# Homo sapiens DMRT3, Doublesex- and mab-3-related transcription factor 3

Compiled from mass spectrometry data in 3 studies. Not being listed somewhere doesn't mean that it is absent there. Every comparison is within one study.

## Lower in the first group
- prototypic OROV BeAn infection vs mock, in brain organoids derived from human induced pluripotent stem cells: 1.7-fold (n=3)
- cisplatin-resistant vs cisplatin-sensitive, in human MDA-MB-231 triple-negative breast cancer cells: 1.5-fold (n=3)

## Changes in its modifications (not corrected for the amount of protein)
- S179 phosphorylation (Q9NQL9): 4 days vs 0 min of differentiation, in human pluripotent stem cells differentiating into cerebral organoids: 4.4-fold higher (n=4)
- S179 phosphorylation (Q9NQL9): 8 days vs 0 min of differentiation, in human pluripotent stem cells differentiating into cerebral organoids: 20-fold higher (n=4)
- S180 phosphorylation (Q9NQL9): 8 days vs 0 min of differentiation, in human pluripotent stem cells differentiating into cerebral organoids: 19-fold higher (n=4)
- S220 phosphorylation (Q9NQL9): 4 days vs 0 min of differentiation, in human pluripotent stem cells differentiating into cerebral organoids: 7.7-fold higher (n=4)
- S220 phosphorylation (Q9NQL9): 8 days vs 0 min of differentiation, in human pluripotent stem cells differentiating into cerebral organoids: 34-fold higher (n=4)